Feces of male Swiss Webster mice with a six-member defined gut community compared with germ-free mice

Germ-free male Swiss Webster mice were colonized with six human gut bacteria: Bacteroides thetaiotaomicron, Clostridium sporogenes, Edwardsiella tarda, Collinsella aerofaciens, Eubacterium rectale and Parabacteroides distasonis. Their feces were compared with those of germ-free mice four weeks later. Both groups ate the same chow, so differences point to microbial consumption or production of metabolites.

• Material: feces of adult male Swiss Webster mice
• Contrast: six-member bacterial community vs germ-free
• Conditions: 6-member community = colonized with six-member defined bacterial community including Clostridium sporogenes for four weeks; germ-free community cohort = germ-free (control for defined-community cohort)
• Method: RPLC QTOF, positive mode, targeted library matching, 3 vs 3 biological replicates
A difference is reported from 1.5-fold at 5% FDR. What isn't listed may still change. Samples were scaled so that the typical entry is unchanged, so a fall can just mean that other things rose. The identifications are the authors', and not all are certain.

Of 108 compounds compared, 29 were higher and 23 lower in “6-member community” than in “germ-free community cohort”.

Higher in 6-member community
Xanthurenic acid: 91-fold, q=0.0008; 5-Aminopentanoic acid or Valine: 63-fold, q=0.0005; Cadaverine: 57-fold, q=9e-07; N-Acetylglutamic acid: 32-fold, q=5e-05; N-Acetylasparagine: 19-fold, q=5e-05; 3-Methyladenine: 11-fold, q=0.0001; 4-Hydroxyphenylacetic acid: 11-fold, q=0.008; Pantothenic acid: 10-fold, q=0.004; Elaidic acid or Oleic acid or Petroselinic acid: 9.4-fold, q=0.0004; Citrulline: 8.7-fold, q=0.0001; Riboflavin: 8.7-fold, q=0.005; Nicotinic acid or Picolinic acid: 6.7-fold, q=0.0003; Kynurenic acid: 6.3-fold, q=0.0002.
Deoxycarnitine: 4.6-fold, q=0.0003; Dihydrouracil: 4.4-fold, q=0.002; p-Coumaric acid: 4.2-fold, q=0.004; Adenine: 4.1-fold, q=0.005; N-Acetylputrescine: 4-fold, q=0.0005; Urocanic acid: 3.7-fold, q=0.0005; Syringic acid: 3.5-fold, q=0.002; Uracil: 2.8-fold, q=0.008; 5'-Methylthioadenosine: 2.4-fold, q=0.002; Glutamic acid or N-Methyl-aspartic acid: 2.3-fold, q=0.005; O-Acetylserine: 2.2-fold, q=0.01; Amino(4-hydroxycyclohexyl)acetic acid: 2.1-fold, q=0.02; N-Acetylmethionine: 2.1-fold, q=0.01.
Creatinine: 1.9-fold, q=0.02.

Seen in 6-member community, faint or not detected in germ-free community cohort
Indolepropionic acid: 3/3 replicates; Thymine: 3/3 replicates.

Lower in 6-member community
Maltotriose or Raffinose: 190-fold, q=3e-05; 1,6-Anhydroglucose: 14-fold, q=9e-05; Asparagine: 14-fold, q=0.0002; Methylnicotinic acid: 8.1-fold, q=0.0003; Proline: 7-fold, q=5e-05; 4-Guanidinobutanoic acid: 6.1-fold, q=0.0002; 4-Hydroxyproline or 5-Aminolevulinic acid: 6-fold, q=0.04; 3-Hydroxypropionic acid: 5.1-fold, q=0.0005; Hexose phosphate: 5-fold, q=0.0001; Disaccharide: 4.9-fold, q=0.002; Guanosine: 4.6-fold, q=0.002; Choline: 3.8-fold, q=0.005; Cinnamoylglycine: 3.4-fold, q=0.0006; Galactitol or Mannitol: 3-fold, q=0.003; Gallic acid: 2.8-fold, q=0.008; Gluconolactone or Gulonic acid gamma-lactone: 2.8-fold, q=0.02; 1-Methyladenosine: 2.7-fold, q=0.02; Palmitic acid: 2.6-fold, q=0.05; Acetylcarnitine: 2.5-fold, q=0.006; Glutamine: 2.5-fold, q=0.002; Uridine: 2.2-fold, q=0.02; Rhamnose or Fucose: 2.2-fold, q=0.02; Propyl gallate: 2.1-fold, q=0.04.

Dietary oligosaccharides and sugars are depleted in colonized feces, consistent with bacterial fermentation. Cadaverine and the 5-aminovalerate/valine signal rise strongly, and indolepropionic acid is detected only with the community. Indolepropionic acid fits the amino-acid-fermenting Clostridium sporogenes.